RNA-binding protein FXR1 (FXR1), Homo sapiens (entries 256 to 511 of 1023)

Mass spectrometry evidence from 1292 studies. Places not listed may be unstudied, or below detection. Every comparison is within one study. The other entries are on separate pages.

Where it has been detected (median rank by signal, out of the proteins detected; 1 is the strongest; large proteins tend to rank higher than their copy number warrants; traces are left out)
  brainstem organoids; no. 710 of 3000 (1 study)
  DLD-1 cells; no. 800 of 3800 (9 studies, middle half 690 to 1100)
  SET-2 cells; no. 1000 of 5900 (1 study)
  pericytes; no. 1100 of 6500 (1 study)
  NB1 cells; no. 1200 of 8300 (2 studies, 1100 to 1300)
  HPAF-II cells; no. 810 of 3800 (2 studies, 680 to 940)
  HSMM-C3 cells; no. 850 of 4100 (1 study)
  ARPE-19 cells; no. 1100 of 6600 (2 studies, 740 to 1400)
  CHME3 cells; no. 810 of 3800 (1 study)
  KG-1a cells; no. 1000 of 6000 (1 study)
  Merkel cell carcinoma xenograft tumor (Homo sapiens with Mus musculus); no. 1400 of 11000 (1 study)
  colon cancer cells; no. 1000 of 6100 (1 study)
  P12-ICHIKAWA cells; no. 770 of 3300 (1 study)
  SCC-25 cells; no. 760 of 3300 (1 study)
  Huh7 cells; no. 1100 of 6500 (14 studies, middle half 730 to 1200)
  SK-OV-3 cells; no. 880 of 4400 (4 studies, 710 to 2100)
  T24 cells; no. 1100 of 6400 (2 studies, 760 to 1400)
  SK-N-SH cells; no. 770 of 3300 (1 study)
  BJ-5ta cells; no. 1100 of 6400 (1 study)
  NCI-H660 cells; no. 1300 of 9500 (1 study)
  ALL-SIL cells; no. 780 of 3300 (1 study)
  ML-2 cells; no. 1000 of 5800 (1 study)
  transplanted colon organoids; no. 930 of 4700 (1 study)
  OCI-Ly1 cells; no. 1200 of 7900 (1 study)
  HEK293A cells; no. 900 of 4400 (1 study)
  iPSC-derived cardiomyocyte differentiation culture; no. 900 of 4400 (1 study)
  retinal pigment epithelium; no. 1200 of 7100 (1 study)
  neuroepithelial stem cells; no. 780 of 3200 (1 study)
  MM.1S cells; no. 1000 of 5400 (7 studies, 580 to 1200)
  pluripotent stem cells; no. 1000 of 5600 (1 study)
  HFF-1 cells; no. 940 of 4700 (4 studies, 850 to 1300)
  VL-17A cells; no. 1100 of 6100 (1 study)
  KARPAS-45 cells; no. 800 of 3400 (1 study)
  urothelial tumoroids; no. 860 of 3800 (1 study)
  HCA2 fibroblasts; no. 620 of 2000 (1 study)
  MV4-11 cells; no. 1100 of 6700 (5 studies, 1000 to 1700)
  SNU-C5 cells (Homo sapiens with Escherichia coli); no. 1300 of 9100 (1 study)
  CCRF-CEM cells; no. 840 of 3600 (1 study)
  embryo; no. 480 of 1200 (1 study)
  LP-1 cells; no. 1300 of 8100 (1 study)
  hepatic stellate cells; no. 1100 of 6400 (1 study)
  HFFF-TERT fibroblasts (Homo sapiens with human cytomegalovirus); no. 1100 of 5800 (1 study)
  OMM2.3 cells; no. 810 of 3300 (1 study)
  MO3.13 cells; no. 630 of 2000 (3 studies, 380 to 640)
  iPSC-derived neurons; no. 1200 of 6800 (6 studies, 710 to 4700)
  differentiated neurons; no. 800 of 3200 (1 study)
  cortical neurons; no. 660 of 2200 (1 study)
  SiHa cells (Homo sapiens with Human papillomavirus type 16); no. 890 of 3900 (1 study)
  Ishikawa cells; no. 1000 of 5400 (2 studies, 870 to 1200)
  medulloblastoma; no. 1200 of 7700 (2 studies, 1100 to 1400)
  skin-derived mast cells; no. 910 of 4100 (1 study)
  Caco-2 cells (Homo sapiens with Severe acute respiratory syndrome coronavirus 2); no. 1000 of 5100 (4 studies, 930 to 1300)
  JeKo-1 cells; no. 1100 of 5500 (1 study)
  WPMY-1 cells; no. 790 of 3100 (1 study)
  glioblastoma cells; no. 1000 of 5000 (6 studies, 610 to 1400)
  skin fibroblasts; no. 900 of 3900 (8 studies, middle half 780 to 1000)
  iPSC-derived podocytes; no. 840 of 3400 (1 study)
  A549 cells (Homo sapiens with Human adenovirus C serotype 5); no. 1100 of 5600 (1 study)
  SUIT-2.028 cells; no. 600 of 1700 (1 study)
  cholangiocytes; no. 1300 of 7500 (1 study)
  HEK293 cells; no. 1100 of 5700 (48 studies, middle half 820 to 1500)
  iPSC-derived cardioids; no. 990 of 4600 (1 study)
  kidney tubules; no. 1000 of 5000 (1 study)
  triple-negative breast cancer cells; no. 700 of 2300 (1 study)
  pheochromocytoma cells; no. 880 of 3600 (1 study)
  adipose-derived stem cells; no. 810 of 3100 (1 study)
  breast cell lines; no. 710 of 2300 (1 study)
  valve interstitial cells; no. 1300 of 7600 (1 study)
  trophectoderm stem cells; no. 810 of 3000 (1 study)
  enteroids; no. 1200 of 6300 (1 study)
  N/TERT keratinocytes; no. 1000 of 4700 (1 study)
  HSB-2 cells; no. 860 of 3300 (1 study)
  92-1 cells; no. 810 of 2900 (1 study)
  THP-1 cells (Homo sapiens with Semliki Forest virus); no. 1000 of 4900 (1 study)
  testis; no. 930 of 3900 (2 studies, 640 to 1200)
  SKM-1 cells; no. 1200 of 6000 (1 study)
  CD34+ hematopoietic stem/progenitor cells; no. 1200 of 7000 (1 study)
  Jurkat cells; no. 1100 of 5600 (17 studies, middle half 920 to 1400)
  NUGC-4 cells; no. 720 of 2300 (1 study)
  H1975 cells; no. 820 of 3000 (1 study)
  UPMM3 cells; no. 850 of 3200 (1 study)
  SCC61 cells; no. 860 of 3300 (1 study)
  iPSC-derived cortical neurons; no. 1100 of 5500 (2 studies, 1100 to 1200)
  OPM-2 cells; no. 1400 of 8100 (1 study)
  mesenchymal stem cells; no. 1000 of 4800 (4 studies, 870 to 1700)
  low-grade serous ovarian carcinoma cell lines; no. 1100 of 5500 (1 study)
  renal proximal tubular epithelial cells (Homo sapiens with BK polyomavirus); no. 1300 of 7500 (1 study)
  RPTEC/TERT1 cells; no. 870 of 3300 (2 studies, 780 to 960)
  PL-21 cells; no. 1100 of 5700 (1 study)
  SK-MEL-239 cells; no. 1000 of 4700 (1 study)
  H226 cells; no. 860 of 3100 (1 study)
  MCF-7 cells; no. 1000 of 4600 (33 studies, middle half 740 to 1300)
  PL45 cells; no. 770 of 2500 (1 study)
  HUVEC-CS cells; no. 1200 of 5900 (1 study)
  PEO1 cells; no. 1200 of 6300 (1 study)
  THP-1 macrophages (Homo sapiens with Vaccinia virus); no. 1300 of 7200 (1 study)
  myoblasts; no. 800 of 2700 (2 studies, 740 to 860)
  bronchial epithelial cells (Homo sapiens with Severe acute respiratory syndrome coronavirus 2); no. 1100 of 5400 (1 study)
  HL-60 cells; no. 960 of 3800 (5 studies, 810 to 1600)
  umbilical vein endothelial cells; no. 1000 of 4100 (6 studies, 420 to 1400)
  A375 cells; no. 1200 of 5800 (13 studies, middle half 920 to 1400)
  endothelial cells; no. 800 of 2700 (2 studies, 630 to 980)
  urothelial tumor cells; no. 950 of 3700 (1 study)
  H1792 cells; no. 840 of 2900 (1 study)
  ACH-3P cells; no. 800 of 2600 (1 study)
  medulloblastoma tumor; no. 1400 of 8300 (1 study)
  urothelial cells (Homo sapiens with BK polyomavirus); no. 1400 of 7500 (1 study)
  bronchial epithelial cells (Homo sapiens with Severe acute respiratory syndrome-related coronavirus); no. 1200 of 5400 (1 study)
  786-O cells; no. 680 of 1900 (2 studies, 610 to 760)
  BT-474 cells; no. 1200 of 5800 (4 studies, 670 to 1400)
  SNU-C5 cells; no. 1400 of 8000 (1 study)
  BT12 cells; no. 760 of 2400 (1 study)
  WI-38 cells; no. 790 of 2500 (1 study)
  patient-derived tumoroids; no. 1300 of 6600 (1 study)
  renal proximal tubular epithelial cells; no. 1400 of 7500 (1 study)
  PLB-985 cells; no. 1200 of 5900 (1 study)
  iPSC-derived midbrain progenitor cells; no. 1300 of 6700 (1 study)
  HD-MB03 cells; no. 1000 of 4300 (2 studies, 910 to 1200)
  SW620 cells; no. 1300 of 6700 (4 studies, 920 to 2600)
  2102Ep cells; no. 900 of 3200 (1 study)
  OKF6/TERT1 cells; no. 1000 of 4100 (1 study)
  Kasumi-1 cells; no. 1100 of 4500 (3 studies, 490 to 2400)
  pericytes (Homo sapiens with Human immunodeficiency virus 1 with Severe acute respiratory syndrome coronavirus 2); no. 1300 of 6500 (1 study)
  THP-1 cells; no. 1100 of 4600 (18 studies, middle half 840 to 1400)
  QBI-293 cells; no. 1300 of 7000 (1 study)
  A549 cells (Homo sapiens with Simian adenovirus Y25 with Severe acute respiratory syndrome coronavirus 2); no. 1300 of 6400 (1 study)
  A549-hACE2 cells (Homo sapiens with Severe acute respiratory syndrome coronavirus 2); no. 1300 of 6700 (1 study)
  lentoid bodies; no. 1500 of 8700 (1 study)
  PeTa cells; no. 980 of 3700 (1 study)
  SD-1 cells; no. 1200 of 5700 (1 study)
  pluripotent stem cell-derived neurons; no. 1000 of 4100 (1 study)
  EOL-1 cells; no. 1200 of 5900 (1 study)
  HEK293T cells; no. 1200 of 5300 (43 studies, middle half 1000 to 1500)
  skeletal muscle fibers; no. 780 of 2300 (6 studies, 550 to 1100)
  K562 cells; no. 1200 of 5900 (24 studies, middle half 810 to 1600)
  pericytes (Homo sapiens with Severe acute respiratory syndrome coronavirus 2); no. 1300 of 6500 (1 study)
  MOLT-16 cells; no. 950 of 3400 (1 study)
  trophoblast stem cells; no. 1100 of 4400 (1 study)
  HCT-15 cells; no. 1300 of 5900 (2 studies, 850 to 1700)
  KM12SM cells; no. 1300 of 6700 (1 study)
  maternal-fetal contact region; no. 570 of 1200 (1 study)
  NCH82 cells; no. 840 of 2600 (1 study)
  urothelial cells; no. 1400 of 7500 (1 study)
  U1 cells (Homo sapiens with Human immunodeficiency virus 1); no. 1300 of 6400 (1 study)
  myotubes; no. 830 of 2500 (3 studies, 800 to 1200)
  endothelial colony forming cells; no. 1500 of 8300 (1 study)
  cardiac organoids; no. 1200 of 5200 (2 studies, 930 to 1500)
  choroid plexus organoids; no. 1300 of 6300 (1 study)
  Caki-1 cells; no. 790 of 2200 (3 studies, 540 to 880)
  dental pulp stem cells; no. 1100 of 4400 (1 study)
  patient-derived glioblastoma cells; no. 1100 of 4100 (1 study)
  A549-ACE2 cells; no. 1300 of 5700 (3 studies, 1200 to 1400)
  HSC-6 cells; no. 960 of 3200 (1 study)
  iPSC-derived astrocytes; no. 1400 of 6800 (3 studies, 950 to 1700)
  LUHMES cells; no. 1200 of 4700 (2 studies, 1100 to 1200)
  U937 cells; no. 1300 of 5800 (5 studies, 560 to 1700)
  JHOC-5 cells; no. 1400 of 6900 (2 studies, 750 to 2000)
  A549-ACE2 cells (Homo sapiens with Severe acute respiratory syndrome coronavirus 2); no. 1300 of 5700 (3 studies)
  A549-hACE2 cells; no. 1400 of 6700 (1 study)
  hematopoietic stem cells; no. 1000 of 3500 (1 study)
  substantia nigra; no. 1200 of 5000 (2 studies, 890 to 1500)
  SK-BR-3 cells; no. 1300 of 5600 (3 studies, 1100 to 1600)
  limbal epithelial stem cells; no. 1100 of 4100 (1 study)
  colon goblet cells; no. 1400 of 6800 (1 study)
  OV231 cells; no. 1500 of 7200 (1 study)
  RC-K8 cells; no. 1500 of 7800 (1 study)
  epithelial cells; no. 920 of 2900 (1 study)
  RKO cells; no. 1300 of 5900 (7 studies, 890 to 2500)
  MRC-5 cells; no. 1200 of 4700 (2 studies, 880 to 1500)
  A1847 cells; no. 1200 of 4400 (1 study)
  Hs 766T cells; no. 860 of 2400 (2 studies, 730 to 990)
  SU-DIPGXIII cells; no. 900 of 2600 (1 study)
  Caco-2 cells; no. 1300 of 5200 (5 studies, 910 to 4000)
  OCI-AML3 cells; no. 1200 of 4300 (3 studies, 1000 to 1500)
  BPH1 cells; no. 700 of 1600 (1 study)
  nasal epithelium ALI culture; no. 1200 of 4300 (1 study)
  ovarian tumor; no. 1500 of 7300 (3 studies, 860 to 2300)
  LM3 cells; no. 1300 of 5300 (1 study)
  bone marrow stromal cells; no. 940 of 2800 (2 studies, 800 to 1100)
  SUM159PT cells; no. 1300 of 5600 (5 studies, 670 to 1500)
  liver spheroids; no. 1400 of 5900 (1 study)
  KGN cells; no. 1100 of 4100 (3 studies, 1100 to 1400)
  LGG275 astrocytoma cells; no. 1300 of 5300 (1 study)
  type 2 skeletal muscle fibers; no. 780 of 1900 (1 study)
  A549-ACE2 cells (Homo sapiens with Severe acute respiratory syndrome-related coronavirus); no. 1300 of 5700 (1 study)
  internal thoracic artery endothelial cells; no. 980 of 3000 (1 study)
  UMRC-2 cells; no. 880 of 2400 (1 study)
  EBC-1 cells; no. 1500 of 7100 (1 study)
  pancreatic duct-like organoids; no. 1300 of 5200 (2 studies, 1000 to 1600)
  JSQ-3 cells; no. 1000 of 3300 (1 study)
  PSN1 cells; no. 1700 of 8900 (1 study)
  A549 cells (Homo sapiens with Influenza B virus); no. 1300 of 5300 (1 study)
  meibomian gland carcinoma cells; no. 1100 of 3800 (1 study)
  type 1 skeletal muscle fibers; no. 780 of 1900 (1 study)
  MKN45 cells; no. 890 of 2400 (1 study)
  soleus muscle; no. 1200 of 4700 (2 studies, 880 to 1600)
  prostate; no. 1200 of 4700 (2 studies, 810 to 1700)
  SW480 and SW620 cells; no. 1100 of 3700 (1 study)
  IMR-90 cells; no. 1600 of 7500 (1 study)
  oral squamous cell carcinoma; no. 1200 of 4600 (1 study)
  double-positive cells; no. 1400 of 5800 (1 study)
  peripheral blood leukemia cells; no. 1400 of 5600 (3 studies, 1300 to 1400)
  HT-29 cells; no. 1500 of 7100 (6 studies, 720 to 2500)
  A549 cells (Homo sapiens with Severe acute respiratory syndrome coronavirus 2); no. 1200 of 4100 (4 studies, 800 to 1600)
  2-cell embryo; no. 1400 of 6100 (1 study)
  A2780 cells; no. 1400 of 6100 (4 studies, 860 to 2200)
  ME-1 cells; no. 1400 of 5800 (1 study)
  HepG2 cells; no. 1400 of 5800 (21 studies, middle half 1100 to 1700)
  HepAD38 cells; no. 1200 of 4400 (1 study)
  Huh-7 Lunet cells; no. 950 of 2700 (1 study)
  gingival fibroblasts (Homo sapiens with Human alphaherpesvirus 1); no. 1300 of 5200 (1 study)
  ventricular zone; no. 940 of 2600 (1 study)
  LNCaP cells; no. 1300 of 5000 (8 studies, middle half 1200 to 1400)
  MOLM-13 cells; no. 1300 of 4800 (4 studies, 650 to 1700)
  brain microvascular endothelial cells; no. 1300 of 4900 (5 studies, 900 to 1500)
  skeletal muscle organoids; no. 560 of 920 (1 study)
  HGEK-16 gingival keratinocytes; no. 1000 of 3100 (1 study)
  pancreatic cancer cells; no. 1500 of 6300 (3 studies, 1400 to 1600)
  foreskin fibroblasts; no. 1000 of 3000 (3 studies, 880 to 1300)
  nasal epithelium ALI culture (Homo sapiens with Severe acute respiratory syndrome coronavirus 2); no. 1200 of 4300 (1 study)
  CD4+ CAR-T cells; no. 1300 of 5100 (1 study)
  MDA-MB-468 cells; no. 1400 of 5600 (5 studies, 1200 to 1900)
  stem cell-derived cardiomyocyte aggregates; no. 1200 of 4000 (1 study)
  HPDE cells; no. 950 of 2500 (1 study)
  ReN-derived astrocytes; no. 910 of 2300 (1 study)
  SK-HEP-1 cells; no. 1100 of 3600 (1 study)
  BT40 cells; no. 1300 of 4600 (1 study)
  osteoblasts; no. 1600 of 7100 (1 study)
  Huh1 cells; no. 1500 of 5900 (2 studies)
  sperm; no. 1400 of 5000 (5 studies, 610 to 2400)
  tumor; no. 1500 of 6200 (1 study)
  NCI-H292 cells; no. 1500 of 6000 (1 study)
  SW1463 cells; no. 1800 of 8600 (1 study)
  neurons; no. 1500 of 5800 (1 study)
  Huh7 xenograft tumor (Homo sapiens with Mus musculus); no. 1300 of 4400 (1 study)
  metastatic pancreatic ductal adenocarcinoma tumor; no. 1600 of 7000 (1 study)
  MCF10A cells; no. 1300 of 4500 (10 studies, middle half 1200 to 1500)
  HFF-1 cells (Homo sapiens with Monkeypox virus); no. 1100 of 3000 (1 study)
  RERF-LC-KJ cells; no. 1100 of 3300 (1 study)
  CFPAC-1 cells; no. 910 of 2200 (2 studies, 830 to 1000)
  MDA-MB-436 cells; no. 790 of 1600 (1 study)
  cortical organoids; no. 1400 of 4900 (4 studies, 1300 to 1900)
  dermal fibroblasts; no. 1400 of 5300 (10 studies, middle half 1300 to 1600)
  retina; no. 1300 of 4100 (2 studies, 1000 to 1500)
  bone marrow plasma cells; no. 1400 of 4900 (2 studies, 1300 to 1500)
  iPSC-derived skeletal muscle cells; no. 670 of 1200 (1 study)
  AMO-1 cells; no. 1200 of 3900 (2 studies, 1100 to 1300)
  right atrium; no. 1400 of 5200 (2 studies, 1300 to 1600)
  HGEK-16 gingival keratinocytes (Homo sapiens with Aggregatibacter aphrophilus); no. 1100 of 3300 (1 study)
  imBMEP-A cells; no. 1200 of 3500 (1 study)
  UPMM2 cells; no. 1100 of 3000 (1 study)
  differentiated neural progenitor cells; no. 1500 of 5900 (1 study)
  epidermis; no. 1000 of 2600 (1 study)
  peripheral blood AML blasts; no. 1500 of 5500 (1 study)
  293T cells; no. 1500 of 5400 (2 studies, 1100 to 1800)
  AsPC-1 cells; no. 1300 of 4000 (3 studies, 1000 to 2000)